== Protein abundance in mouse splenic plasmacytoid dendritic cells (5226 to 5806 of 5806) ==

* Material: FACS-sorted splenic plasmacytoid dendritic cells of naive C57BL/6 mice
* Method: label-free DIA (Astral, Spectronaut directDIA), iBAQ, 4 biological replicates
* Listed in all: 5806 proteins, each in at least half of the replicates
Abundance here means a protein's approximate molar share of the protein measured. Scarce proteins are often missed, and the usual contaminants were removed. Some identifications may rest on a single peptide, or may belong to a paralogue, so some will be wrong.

Ncapd3: 1.9 ppm, seen in 3 of 4; Neu1: 1.9 ppm, seen in 2 of 4; L3mbtl2: 1.9 ppm, seen in 3 of 4; Derpc: 1.9 ppm; Fam193a: 1.9 ppm, seen in 3 of 4; B3galnt1: 1.9 ppm, seen in 3 of 4; Maco1: 1.9 ppm; Ptrhd1: 1.9 ppm, seen in 2 of 4; Cnnm3: 1.9 ppm, seen in 3 of 4; Traf5: 1.8 ppm; Serpinc1: 1.8 ppm; Bcl3: 1.8 ppm, seen in 3 of 4; Ezh2: 1.8 ppm, seen in 3 of 4; Cars2: 1.8 ppm, seen in 2 of 4; Lin9: 1.8 ppm, seen in 3 of 4; Josd2: 1.8 ppm.
Shkbp1: 1.8 ppm; Cep120: 1.8 ppm, seen in 3 of 4; Xrcc4: 1.8 ppm, seen in 2 of 4; Pstpip2: 1.8 ppm, seen in 2 of 4; Dop1b: 1.8 ppm; Vwf: 1.8 ppm, seen in 3 of 4; Zmym3: 1.8 ppm, seen in 3 of 4; Pdcd7: 1.8 ppm; Gid4: 1.8 ppm, seen in 3 of 4; Ctdsp1: 1.8 ppm, seen in 2 of 4; Pls1: 1.8 ppm, seen in 3 of 4; Atg2a: 1.8 ppm; Trim3: 1.8 ppm, seen in 3 of 4; Pex6: 1.8 ppm, seen in 3 of 4; Haus6: 1.8 ppm, seen in 3 of 4; Fam234a: 1.8 ppm, seen in 2 of 4.
Amy1: 1.8 ppm; Cln8: 1.8 ppm, seen in 3 of 4; Rit1: 1.8 ppm, seen in 2 of 4; Snrnp48: 1.7 ppm, seen in 3 of 4; Ankrd11: 1.7 ppm; Ube2q2: 1.7 ppm, seen in 3 of 4; Dock5: 1.7 ppm, seen in 3 of 4; Acad11: 1.7 ppm, seen in 3 of 4; Llgl1: 1.7 ppm, seen in 3 of 4; Tspan14: 1.7 ppm, seen in 2 of 4; Ashwin (Q922M7): 1.7 ppm, seen in 2 of 4; Lamc1: 1.7 ppm, seen in 2 of 4; Dnajb4: 1.7 ppm, seen in 3 of 4; Atf6b: 1.7 ppm; Tmtc3: 1.7 ppm, seen in 3 of 4; Rfx2: 1.7 ppm, seen in 2 of 4.
Myo6: 1.7 ppm; Adam19: 1.7 ppm, seen in 3 of 4; Zdhhc17: 1.7 ppm, seen in 2 of 4; Cbr2: 1.7 ppm, seen in 2 of 4; Galc: 1.7 ppm, seen in 2 of 4; Zc3h12a: 1.7 ppm, seen in 3 of 4; Lin54: 1.7 ppm; Trub1: 1.7 ppm, seen in 2 of 4; Eif2ak4: 1.7 ppm; Traf1: 1.7 ppm, seen in 2 of 4; Afdn: 1.7 ppm, seen in 3 of 4; Clcn7: 1.7 ppm, seen in 2 of 4; Dip2c: 1.7 ppm, seen in 3 of 4; Tspyl1: 1.6 ppm, seen in 2 of 4; Kcnj10: 1.6 ppm, seen in 2 of 4; Plpp3: 1.6 ppm, seen in 2 of 4.
Adat2: 1.6 ppm, seen in 2 of 4; Tlk1: 1.6 ppm, seen in 3 of 4; Rpap1: 1.6 ppm; Lyst: 1.6 ppm; Themis: 1.6 ppm; Ripor1: 1.6 ppm; Znf106: 1.6 ppm; Rnf6: 1.6 ppm, seen in 2 of 4; Kdm2b: 1.6 ppm; Mast4: 1.6 ppm; Mblac2: 1.6 ppm, seen in 3 of 4; Ercc5: 1.6 ppm; Tnfaip3: 1.6 ppm, seen in 3 of 4; Senp6: 1.6 ppm; Wasl: 1.6 ppm, seen in 2 of 4; Ahdc1: 1.6 ppm, seen in 3 of 4.
Stat4: 1.6 ppm, seen in 2 of 4; Mras: 1.6 ppm, seen in 2 of 4; Tnrc6b: 1.6 ppm; H3c2: 1.6 ppm, seen in 2 of 4; Crebrf: 1.6 ppm, seen in 3 of 4; Dennd5a: 1.6 ppm; Arhgap11a: 1.6 ppm; Ptdss1: 1.6 ppm, seen in 2 of 4; Jmjd7: 1.6 ppm, seen in 2 of 4; Smarcad1: 1.5 ppm; Tagln: 1.5 ppm, seen in 3 of 4; Slc4a7: 1.5 ppm; Brwd3: 1.5 ppm; Tdrkh: 1.5 ppm, seen in 3 of 4; Atf7: 1.5 ppm; Rusc1: 1.5 ppm, seen in 2 of 4.
Dst: 1.5 ppm; Ttn: 1.5 ppm; Bicral: 1.5 ppm, seen in 2 of 4; Pigb: 1.5 ppm, seen in 3 of 4; Tpmt: 1.5 ppm, seen in 3 of 4; Tram2: 1.5 ppm, seen in 3 of 4; Nol8: 1.5 ppm; Stard7: 1.5 ppm, seen in 2 of 4; Aldh1a7: 1.5 ppm, seen in 3 of 4; Sik3: 1.5 ppm; Clcn6: 1.5 ppm; Cep350: 1.5 ppm; Slc35a1: 1.5 ppm, seen in 3 of 4; Ggt1: 1.5 ppm, seen in 3 of 4; Sntb2: 1.5 ppm, seen in 2 of 4; Prrc2b: 1.5 ppm.
Akna: 1.5 ppm; Maf1: 1.5 ppm, seen in 3 of 4; Znf668: 1.5 ppm, seen in 2 of 4; Sash1: 1.5 ppm; Rgs3: 1.5 ppm, seen in 3 of 4; Spindoc: 1.5 ppm, seen in 3 of 4; Med26: 1.4 ppm, seen in 3 of 4; Snupn: 1.4 ppm, seen in 2 of 4; Znf687: 1.4 ppm; Syne1: 1.4 ppm; Ifit1: 1.4 ppm, seen in 3 of 4; Dgka: 1.4 ppm, seen in 3 of 4; Pik3ca: 1.4 ppm; Akr1b8: 1.4 ppm, seen in 2 of 4; Baz2b: 1.4 ppm; Dnajb9: 1.4 ppm, seen in 2 of 4.
Sos1: 1.4 ppm; Stab2: 1.4 ppm, seen in 3 of 4; Madd: 1.4 ppm; Ercc6l: 1.4 ppm, seen in 3 of 4; Gna12: 1.4 ppm, seen in 2 of 4; Slc38a9: 1.4 ppm; Gimap6: 1.4 ppm, seen in 2 of 4; Znf451: 1.4 ppm; Tspyl4: 1.4 ppm, seen in 3 of 4; Rem1: 1.4 ppm, seen in 2 of 4; Cdk5rap2: 1.4 ppm, seen in 3 of 4; Acyp2: 1.4 ppm, seen in 3 of 4; Cenpk: 1.4 ppm, seen in 3 of 4; Capns2: 1.4 ppm, seen in 2 of 4; Ighmbp2: 1.4 ppm, seen in 3 of 4; Snrnp35: 1.4 ppm, seen in 2 of 4.
Extl2: 1.4 ppm, seen in 3 of 4; Acta1: 1.4 ppm, seen in 2 of 4; Pclaf: 1.4 ppm, seen in 2 of 4; Uevld: 1.4 ppm, seen in 3 of 4; Rasal1: 1.3 ppm; Ncoa7: 1.3 ppm, seen in 3 of 4; Abcc4: 1.3 ppm; Slc35c2: 1.3 ppm, seen in 3 of 4; Igsf6: 1.3 ppm, seen in 2 of 4; Mtrfr: 1.3 ppm, seen in 2 of 4; UPF0489 protein C5orf22 homolog (Q8BGC1): 1.3 ppm, seen in 3 of 4; Pygo2: 1.3 ppm, seen in 3 of 4; A2m: 1.3 ppm; Cenpq: 1.3 ppm, seen in 2 of 4; Lrrc14: 1.3 ppm; Mkln1: 1.3 ppm, seen in 3 of 4.
Dennd4a: 1.3 ppm; Parp8: 1.3 ppm, seen in 3 of 4; Epb42: 1.3 ppm; Pik3c2a: 1.3 ppm; Tmem254: 1.3 ppm, seen in 2 of 4; Hps1: 1.3 ppm, seen in 2 of 4; Mitochondrial protein C2orf69 homolog (Q9D9H8): 1.3 ppm, seen in 3 of 4; Ucp2: 1.3 ppm, seen in 2 of 4; Klc3: 1.3 ppm, seen in 3 of 4; Tep1: 1.3 ppm; Ube3b: 1.3 ppm, seen in 3 of 4; Tafazzin: 1.3 ppm, seen in 3 of 4; Nkrf: 1.3 ppm, seen in 3 of 4; Tbc1d7: 1.3 ppm; Kif21b: 1.3 ppm, seen in 3 of 4; N4bp2: 1.3 ppm.
Tcf3: 1.3 ppm, seen in 2 of 4; Stk25: 1.3 ppm, seen in 3 of 4; Poc1b: 1.2 ppm, seen in 2 of 4; Mplkip: 1.2 ppm, seen in 2 of 4; Eogt: 1.2 ppm, seen in 2 of 4; Zc3h7b: 1.2 ppm, seen in 3 of 4; St8sia1: 1.2 ppm; Helz: 1.2 ppm; Klhl25: 1.2 ppm, seen in 3 of 4; Jade1: 1.2 ppm; Slamf9: 1.2 ppm, seen in 2 of 4; Panx1: 1.2 ppm, seen in 3 of 4; Agpat4: 1.2 ppm, seen in 2 of 4; B3GNT2: 1.2 ppm, seen in 2 of 4; Drosha: 1.2 ppm; Emilin1: 1.2 ppm, seen in 2 of 4.
Dnah2: 1.2 ppm, seen in 2 of 4; Gins2: 1.2 ppm, seen in 2 of 4; Poglut2: 1.2 ppm, seen in 3 of 4; Nid1: 1.2 ppm, seen in 2 of 4; Lrg1: 1.2 ppm, seen in 2 of 4; Znf652: 1.2 ppm, seen in 3 of 4; Noa1: 1.2 ppm, seen in 3 of 4; Urb2: 1.2 ppm; Plxna1: 1.2 ppm, seen in 3 of 4; Epg5: 1.2 ppm; Prkch: 1.2 ppm, seen in 3 of 4; Dolk: 1.2 ppm, seen in 3 of 4; Slco2b1: 1.1 ppm, seen in 2 of 4; Scd1: 1.1 ppm, seen in 2 of 4; Hectd4: 1.1 ppm; Ilrun: 1.1 ppm, seen in 2 of 4.
Cox17: 1.1 ppm, seen in 2 of 4; Rab2b: 1.1 ppm, seen in 2 of 4; Tarbp1: 1.1 ppm; Mcpt4: 1.1 ppm, seen in 2 of 4; Enpp5: 1.1 ppm, seen in 3 of 4; Tmf1: 1.1 ppm, seen in 3 of 4; Pram1: 1.1 ppm, seen in 2 of 4; Slfn9: 1.1 ppm, seen in 3 of 4; Itpkb: 1.1 ppm, seen in 2 of 4; Mettl2: 1.1 ppm, seen in 2 of 4; Foxo1: 1.1 ppm, seen in 3 of 4; Eppk1: 1.1 ppm; Mib1: 1.1 ppm, seen in 2 of 4; Mtmr4: 1.1 ppm, seen in 3 of 4; Prr12: 1.1 ppm, seen in 3 of 4; Tle4: 1.1 ppm, seen in 3 of 4.
Sh3kbp1: 1.1 ppm, seen in 3 of 4; Zfc3h1: 1.1 ppm; Selenoi: 1.1 ppm, seen in 2 of 4; Glyctk: 1.1 ppm, seen in 2 of 4; Faap100: 1.1 ppm, seen in 3 of 4; Zhx2: 1 ppm, seen in 3 of 4; Daglb: 1 ppm, seen in 2 of 4; Ifngr1: 1 ppm, seen in 2 of 4; Fbxo45: 1 ppm, seen in 3 of 4; Il10rb: 1 ppm, seen in 3 of 4; Znf146: 1 ppm; Zkscan3: 1 ppm, seen in 3 of 4; Fcgr1: 1 ppm, seen in 2 of 4; Cep44: 1 ppm; Ccnl1: 1 ppm, seen in 2 of 4; Fbxo42: 1 ppm, seen in 3 of 4.
Klhl6: 1 ppm; Gpx3: 1 ppm, seen in 2 of 4; Mrps16: 1 ppm, seen in 2 of 4; Setd6: 1 ppm, seen in 3 of 4; Hmg20b: 1 ppm, seen in 3 of 4; Zmym4: 0.99 ppm; Tsen15: 0.99 ppm, seen in 2 of 4; Asxl2: 0.99 ppm; Pde5a: 0.99 ppm, seen in 3 of 4; Ubr3: 0.98 ppm; Alkbh6: 0.98 ppm, seen in 2 of 4; Rab37: 0.98 ppm, seen in 3 of 4; FRRS1: 0.97 ppm, seen in 2 of 4; Rflnb: 0.97 ppm, seen in 2 of 4; Kat6b: 0.97 ppm; Tmem35b: 0.97 ppm, seen in 2 of 4.
Gon4l: 0.97 ppm; Papolb: 0.97 ppm, seen in 3 of 4; Acd: 0.97 ppm, seen in 2 of 4; Ttc19: 0.96 ppm; Wdtc1: 0.95 ppm, seen in 3 of 4; Wdfy2: 0.95 ppm, seen in 2 of 4; Rapgef2: 0.94 ppm, seen in 3 of 4; Gem: 0.94 ppm, seen in 3 of 4; Pop5: 0.94 ppm, seen in 2 of 4; Setdb2: 0.94 ppm, seen in 2 of 4; Asb15: 0.93 ppm, seen in 2 of 4; Tmem68: 0.93 ppm, seen in 2 of 4; Kmt2e: 0.93 ppm, seen in 3 of 4; Lipt1: 0.93 ppm, seen in 2 of 4; Plaur: 0.93 ppm, seen in 2 of 4; Ankib1: 0.92 ppm, seen in 3 of 4.
Znf746: 0.92 ppm; Cntrob: 0.91 ppm, seen in 3 of 4; Gpn3: 0.91 ppm, seen in 2 of 4; Prmt9: 0.9 ppm, seen in 2 of 4; Lamb2: 0.9 ppm, seen in 2 of 4; Gpld1: 0.9 ppm, seen in 2 of 4; Myo1h: 0.9 ppm; Arrdc1: 0.9 ppm, seen in 2 of 4; Jund: 0.89 ppm, seen in 2 of 4; Atg2b: 0.89 ppm, seen in 3 of 4; Usp30: 0.89 ppm, seen in 2 of 4; Uhrf1: 0.89 ppm, seen in 2 of 4; Atr: 0.89 ppm, seen in 2 of 4; Rgl1: 0.89 ppm, seen in 3 of 4; Fmo2: 0.88 ppm, seen in 2 of 4; Rbm10: 0.88 ppm.
Cuzd1: 0.88 ppm, seen in 2 of 4; Nlrc4: 0.88 ppm, seen in 2 of 4; Zdhhc3: 0.87 ppm, seen in 2 of 4; Hdac4: 0.87 ppm, seen in 3 of 4; Serpinb2: 0.86 ppm, seen in 3 of 4; Tti1: 0.86 ppm; Ccl6: 0.86 ppm, seen in 2 of 4; Tmem231: 0.86 ppm, seen in 3 of 4; Slc30a1: 0.85 ppm, seen in 2 of 4; Prorp: 0.85 ppm, seen in 3 of 4; Ipcef1: 0.85 ppm, seen in 2 of 4; Btbd9: 0.84 ppm, seen in 3 of 4; Smcr8: 0.84 ppm, seen in 2 of 4; Trmt44: 0.84 ppm, seen in 2 of 4; Slc12a4: 0.83 ppm, seen in 3 of 4; Akap12: 0.83 ppm, seen in 2 of 4.
Ndufaf6: 0.83 ppm, seen in 2 of 4; Itga1: 0.82 ppm, seen in 2 of 4; Stk31: 0.82 ppm, seen in 2 of 4; Smpd3: 0.82 ppm, seen in 3 of 4; Clca3a1: 0.81 ppm, seen in 2 of 4; Mertk: 0.81 ppm, seen in 2 of 4; Amacr: 0.81 ppm, seen in 2 of 4; Wdsub1: 0.81 ppm, seen in 3 of 4; Glrx: 0.8 ppm, seen in 2 of 4; Angel2: 0.8 ppm, seen in 2 of 4; P2ry13: 0.8 ppm, seen in 2 of 4; Adgre4: 0.8 ppm, seen in 2 of 4; Hax1: 0.8 ppm, seen in 2 of 4; Ppm1k: 0.78 ppm, seen in 2 of 4; Gpat4: 0.78 ppm, seen in 3 of 4; Unkl: 0.78 ppm, seen in 2 of 4.
Tmem177: 0.77 ppm, seen in 2 of 4; Irak3: 0.77 ppm, seen in 2 of 4; Trim36: 0.77 ppm, seen in 3 of 4; Mov10: 0.76 ppm, seen in 2 of 4; Clu: 0.76 ppm, seen in 2 of 4; Vps13b: 0.76 ppm, seen in 3 of 4; Ccdc186: 0.75 ppm, seen in 3 of 4; Itgb2l: 0.74 ppm, seen in 2 of 4; Fundc1: 0.74 ppm, seen in 2 of 4; Tuba8: 0.74 ppm, seen in 2 of 4; Glipr1: 0.73 ppm, seen in 2 of 4; Ces1c: 0.73 ppm, seen in 3 of 4; Nsd1: 0.73 ppm; Axl: 0.73 ppm, seen in 2 of 4; Cdc42bpg: 0.72 ppm, seen in 3 of 4; Rbfa: 0.72 ppm, seen in 2 of 4.
Cpe: 0.71 ppm, seen in 3 of 4; Zcchc9: 0.7 ppm, seen in 2 of 4; Tm7sf3: 0.7 ppm, seen in 2 of 4; Znf654: 0.7 ppm, seen in 3 of 4; Rexo1: 0.7 ppm, seen in 2 of 4; Lmtk2: 0.69 ppm, seen in 3 of 4; Usp48: 0.69 ppm, seen in 2 of 4; Ly75: 0.69 ppm, seen in 2 of 4; Zfp2: 0.69 ppm, seen in 3 of 4; Cep20: 0.69 ppm, seen in 3 of 4; Coq4: 0.68 ppm, seen in 2 of 4; N4bp1: 0.68 ppm, seen in 3 of 4; Rbsn: 0.67 ppm, seen in 3 of 4; Arhgap21: 0.67 ppm; Eurl: 0.67 ppm, seen in 2 of 4; Appl2: 0.67 ppm, seen in 3 of 4.
Gstm4: 0.66 ppm, seen in 2 of 4; Tarbp2: 0.66 ppm, seen in 2 of 4; Rap2a: 0.66 ppm, seen in 2 of 4; Muc16: 0.65 ppm, seen in 2 of 4; Znf281: 0.65 ppm; St6gal1: 0.65 ppm, seen in 2 of 4; Dock1: 0.65 ppm, seen in 3 of 4; Hook1: 0.64 ppm, seen in 2 of 4; Fbh1: 0.64 ppm, seen in 3 of 4; Zscan26: 0.64 ppm, seen in 2 of 4; Dapk2: 0.64 ppm, seen in 2 of 4; Tlr12: 0.64 ppm, seen in 3 of 4; Xiap: 0.63 ppm, seen in 2 of 4; Ptcd1: 0.63 ppm, seen in 3 of 4; Cttnbp2nl: 0.62 ppm, seen in 3 of 4; Abcg2: 0.62 ppm, seen in 3 of 4.
Fastkd2: 0.61 ppm, seen in 2 of 4; Gdpd2: 0.61 ppm, seen in 2 of 4; Tango2: 0.61 ppm, seen in 2 of 4; Ubqln4: 0.61 ppm, seen in 2 of 4; Klhl18: 0.6 ppm, seen in 2 of 4; Zhx3: 0.6 ppm; Pot1: 0.6 ppm, seen in 2 of 4; Adnp2: 0.6 ppm, seen in 3 of 4; Nrde2: 0.6 ppm, seen in 2 of 4; Nat9: 0.59 ppm, seen in 2 of 4; Gpr171: 0.59 ppm, seen in 2 of 4; Dhx33: 0.59 ppm, seen in 2 of 4; Chst14: 0.59 ppm, seen in 3 of 4; Phlpp2: 0.59 ppm; Cerk: 0.59 ppm, seen in 2 of 4; Map3k8: 0.58 ppm, seen in 2 of 4.
Nr1h2: 0.58 ppm, seen in 2 of 4; Pde4dip: 0.58 ppm, seen in 3 of 4; Dnmbp: 0.58 ppm, seen in 3 of 4; Nedd9: 0.58 ppm, seen in 2 of 4; Orc5: 0.58 ppm, seen in 2 of 4; Blk: 0.57 ppm, seen in 2 of 4; Fbln1: 0.57 ppm, seen in 3 of 4; Uncharacterized protein C1orf50 homolog (Q5EBG8): 0.57 ppm, seen in 2 of 4; Brpf3: 0.57 ppm, seen in 2 of 4; Cux1: 0.57 ppm; Pdf: 0.56 ppm, seen in 2 of 4; Sema4c: 0.56 ppm, seen in 3 of 4; Sergef: 0.56 ppm, seen in 2 of 4; Rest: 0.56 ppm, seen in 2 of 4; Patz1: 0.55 ppm, seen in 3 of 4; Bltp2: 0.55 ppm.
Slc8a1: 0.55 ppm, seen in 2 of 4; Odad4: 0.55 ppm, seen in 2 of 4; Thnsl1: 0.55 ppm, seen in 2 of 4; Rrm2: 0.55 ppm, seen in 2 of 4; Tyw3: 0.55 ppm, seen in 2 of 4; Gpr35: 0.55 ppm, seen in 3 of 4; Pus3: 0.55 ppm, seen in 2 of 4; Cgas: 0.54 ppm, seen in 2 of 4; Lrrk2: 0.54 ppm, seen in 2 of 4; Gsdme: 0.54 ppm, seen in 2 of 4; Slc38a2: 0.54 ppm, seen in 2 of 4; Abca7: 0.53 ppm, seen in 3 of 4; Rlim: 0.53 ppm, seen in 3 of 4; Lamb1: 0.53 ppm, seen in 2 of 4; Rnf146: 0.53 ppm, seen in 2 of 4; Clk1: 0.52 ppm, seen in 2 of 4.
Susd2: 0.52 ppm, seen in 2 of 4; Cnnm4: 0.52 ppm, seen in 2 of 4; Plod3: 0.51 ppm, seen in 2 of 4; Osbpl3: 0.51 ppm, seen in 2 of 4; Serpina3k: 0.51 ppm, seen in 2 of 4; Dhrs13: 0.51 ppm, seen in 2 of 4; Rab19: 0.51 ppm, seen in 2 of 4; Shb: 0.51 ppm, seen in 3 of 4; Rb1cc1: 0.51 ppm, seen in 2 of 4; Atraid: 0.5 ppm, seen in 2 of 4; Nek1: 0.5 ppm, seen in 3 of 4; Abca9: 0.5 ppm, seen in 3 of 4; Cyp4v2: 0.49 ppm, seen in 2 of 4; Sytl4: 0.49 ppm, seen in 2 of 4; Pik3r2: 0.49 ppm, seen in 3 of 4; Rab3ip: 0.49 ppm, seen in 2 of 4.
Pcnx4: 0.49 ppm, seen in 2 of 4; Micall1: 0.49 ppm, seen in 2 of 4; Znf318: 0.48 ppm, seen in 2 of 4; Epcam: 0.48 ppm, seen in 2 of 4; Vwa5b2: 0.48 ppm, seen in 2 of 4; Igf2r: 0.47 ppm, seen in 3 of 4; Afg2b: 0.46 ppm, seen in 2 of 4; Rbm48: 0.46 ppm, seen in 2 of 4; Ofd1: 0.46 ppm; Il1rap: 0.45 ppm, seen in 2 of 4; Tmem128: 0.45 ppm, seen in 2 of 4; Fndc3b: 0.44 ppm, seen in 3 of 4; Knop1: 0.44 ppm, seen in 2 of 4; Cd14: 0.43 ppm, seen in 2 of 4; Tmem135: 0.43 ppm, seen in 2 of 4; Katnb1: 0.43 ppm, seen in 2 of 4.
Serping1: 0.43 ppm, seen in 2 of 4; Mfsd12: 0.43 ppm, seen in 2 of 4; Hfe: 0.42 ppm, seen in 2 of 4; Gan: 0.42 ppm, seen in 3 of 4; Klhl36: 0.41 ppm, seen in 2 of 4; Zhx1: 0.41 ppm, seen in 2 of 4; Aldh5a1: 0.41 ppm, seen in 2 of 4; Mast3: 0.41 ppm, seen in 2 of 4; Rps6kc1: 0.41 ppm, seen in 3 of 4; Pank3: 0.4 ppm, seen in 2 of 4; Mrm3: 0.4 ppm, seen in 2 of 4; Rgl2: 0.4 ppm, seen in 2 of 4; Znf48: 0.4 ppm, seen in 2 of 4; Slc7a1: 0.4 ppm, seen in 2 of 4; Heatr5a: 0.39 ppm, seen in 2 of 4; Dock4: 0.39 ppm, seen in 2 of 4.
Klhl42: 0.39 ppm, seen in 2 of 4; Rc3h1: 0.38 ppm, seen in 2 of 4; Kbtbd2: 0.38 ppm, seen in 2 of 4; Lrif1: 0.38 ppm, seen in 2 of 4; Tlr2: 0.38 ppm, seen in 3 of 4; N4bp3: 0.37 ppm; Ankrd50: 0.37 ppm, seen in 3 of 4; Uncharacterized protein C15orf39 homolog (Q3TEI4): 0.37 ppm, seen in 2 of 4; Ifit2: 0.36 ppm, seen in 2 of 4; Lrrc8d: 0.36 ppm, seen in 2 of 4; Fn1: 0.36 ppm, seen in 2 of 4; Calcrl: 0.35 ppm, seen in 2 of 4; Parp10: 0.35 ppm, seen in 2 of 4; Plg: 0.35 ppm, seen in 3 of 4; Tab2: 0.35 ppm, seen in 3 of 4; Ccdc61: 0.35 ppm, seen in 2 of 4.
Ireb2: 0.35 ppm, seen in 2 of 4; Csnk1e: 0.34 ppm, seen in 2 of 4; Fam3a: 0.33 ppm, seen in 2 of 4; Sesn2: 0.32 ppm, seen in 2 of 4; Trim27: 0.32 ppm, seen in 2 of 4; L1cam: 0.32 ppm, seen in 3 of 4; Zc3h3: 0.32 ppm, seen in 2 of 4; Coch: 0.32 ppm, seen in 2 of 4; Ccr3: 0.32 ppm, seen in 2 of 4; Ric1: 0.32 ppm, seen in 3 of 4; Rbm4b: 0.32 ppm, seen in 2 of 4; Traf7: 0.31 ppm, seen in 2 of 4; Ptprf: 0.31 ppm; Aars2: 0.3 ppm, seen in 2 of 4; Kmt2c: 0.3 ppm, seen in 3 of 4; C4b: 0.29 ppm, seen in 3 of 4.
Sh3pxd2b: 0.29 ppm, seen in 2 of 4; Jade3: 0.29 ppm, seen in 2 of 4; Naa80: 0.29 ppm, seen in 2 of 4; Fem1aa: 0.29 ppm, seen in 2 of 4; Naf1: 0.29 ppm, seen in 2 of 4; Ttf2: 0.28 ppm, seen in 2 of 4; Kif4: 0.28 ppm, seen in 2 of 4; Mlxip: 0.28 ppm, seen in 2 of 4; Siae: 0.28 ppm, seen in 2 of 4; B3gat3: 0.28 ppm, seen in 2 of 4; Fam186b: 0.27 ppm, seen in 2 of 4; Limk2: 0.27 ppm, seen in 2 of 4; Riok2: 0.27 ppm, seen in 2 of 4; Yju2b: 0.27 ppm, seen in 2 of 4; Lrrc4b: 0.27 ppm, seen in 2 of 4; Zdhhc5: 0.26 ppm, seen in 2 of 4.
Lama2: 0.26 ppm, seen in 3 of 4; Mga: 0.25 ppm, seen in 2 of 4; Rnf130: 0.25 ppm, seen in 2 of 4; Srpk3: 0.24 ppm, seen in 2 of 4; Col6a4: 0.24 ppm, seen in 2 of 4; Rad51ap1: 0.23 ppm, seen in 2 of 4; Tinf2: 0.23 ppm, seen in 2 of 4; Tlk2: 0.23 ppm, seen in 2 of 4; Elac1: 0.22 ppm, seen in 2 of 4; Tm7sf2: 0.22 ppm, seen in 2 of 4; Epc2: 0.21 ppm, seen in 2 of 4; Papolg: 0.21 ppm, seen in 2 of 4; Wrn: 0.21 ppm, seen in 2 of 4; Uncharacterized protein C3orf38 homolog (Q3TTL0): 0.21 ppm, seen in 2 of 4; Znf219: 0.21 ppm, seen in 2 of 4; Topors: 0.2 ppm, seen in 2 of 4.
Rab44: 0.2 ppm, seen in 2 of 4; Zng1: 0.2 ppm, seen in 2 of 4; Swsap1: 0.19 ppm, seen in 2 of 4; Kdm4c: 0.19 ppm, seen in 2 of 4; Slc25a15: 0.19 ppm, seen in 2 of 4; Tjp1: 0.19 ppm, seen in 3 of 4; Armcx3: 0.19 ppm, seen in 2 of 4; Pms2: 0.18 ppm, seen in 2 of 4; Ppl: 0.18 ppm, seen in 2 of 4; Znf639: 0.18 ppm, seen in 2 of 4; Col4a2: 0.18 ppm, seen in 2 of 4; Lrrc8a: 0.18 ppm, seen in 2 of 4; Focad: 0.17 ppm, seen in 2 of 4; Dgkd: 0.17 ppm, seen in 2 of 4; Rbl1: 0.17 ppm, seen in 2 of 4; Cep162: 0.17 ppm, seen in 2 of 4.
Kdm4a: 0.17 ppm, seen in 2 of 4; Cyp39a1: 0.17 ppm, seen in 2 of 4; Specc1l: 0.16 ppm, seen in 2 of 4; Fam151a: 0.15 ppm, seen in 2 of 4; Pld2: 0.15 ppm, seen in 2 of 4; Pms1: 0.15 ppm, seen in 2 of 4; Med13: 0.15 ppm, seen in 2 of 4; Cemip2: 0.15 ppm, seen in 2 of 4; Hivep1: 0.14 ppm, seen in 2 of 4; Helq: 0.14 ppm, seen in 2 of 4; Nhsl2: 0.13 ppm, seen in 2 of 4; Herc1: 0.13 ppm, seen in 2 of 4; Map2: 0.13 ppm, seen in 2 of 4; Gpam: 0.13 ppm, seen in 2 of 4; Map4k3: 0.12 ppm, seen in 2 of 4; Edrf1: 0.12 ppm, seen in 3 of 4.
Dennd5b: 0.12 ppm, seen in 2 of 4; Cry1: 0.12 ppm, seen in 2 of 4; Sipa1l3: 0.11 ppm, seen in 2 of 4; Rasip1: 0.11 ppm, seen in 2 of 4; Notch2: 0.1 ppm, seen in 2 of 4; Sema7a: 0.099 ppm, seen in 2 of 4; Fxyd5: 0.097 ppm, seen in 2 of 4; Atg9a: 0.096 ppm, seen in 2 of 4; Myh1: 0.094 ppm, seen in 2 of 4; Kif13a: 0.089 ppm, seen in 2 of 4; Cep85: 0.085 ppm, seen in 2 of 4; Dgkq: 0.08 ppm, seen in 2 of 4; Ndst1: 0.08 ppm, seen in 2 of 4; Adam9: 0.077 ppm, seen in 2 of 4; Ifnar1: 0.077 ppm, seen in 2 of 4; Usp36: 0.072 ppm, seen in 2 of 4.
Zbtb7b: 0.063 ppm, seen in 2 of 4; Mug1: 0.061 ppm, seen in 2 of 4; Tjp3: 0.057 ppm, seen in 2 of 4; Cep152: 0.047 ppm, seen in 2 of 4; Ocrl: 0.034 ppm, seen in 2 of 4.